LOC106585699 Alpha-1-antitrypsin-like in Salmo salar

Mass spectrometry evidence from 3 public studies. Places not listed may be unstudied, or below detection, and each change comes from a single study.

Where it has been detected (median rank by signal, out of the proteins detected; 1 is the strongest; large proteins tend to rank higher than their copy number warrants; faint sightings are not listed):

- blood plasma — rank 100 of 370 (1 study)
- blood serum — rank 180 of 440 (1 study)
- pituitary gland — rank 3200 of 9400 (1 study)
- telencephalon — rank 5700 of 9700 (1 study)
- medulla oblongata — rank 6000 of 9100 (1 study)
- cerebellum — rank 6500 of 9300 (1 study)